**Mzb1 Marginal zone B- and B1-cell-specific protein in Rattus norvegicus**

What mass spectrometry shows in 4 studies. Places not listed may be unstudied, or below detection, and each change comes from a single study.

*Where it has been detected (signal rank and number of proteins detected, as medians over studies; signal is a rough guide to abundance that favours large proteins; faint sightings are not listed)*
- spleen; no. 830 of 2600 (1 study)
- colon; no. 1200 of 1800 (1 study)
- thymus; no. 2300 of 3800 (1 study)
- submandibular gland; no. 2900 of 4700 (1 study)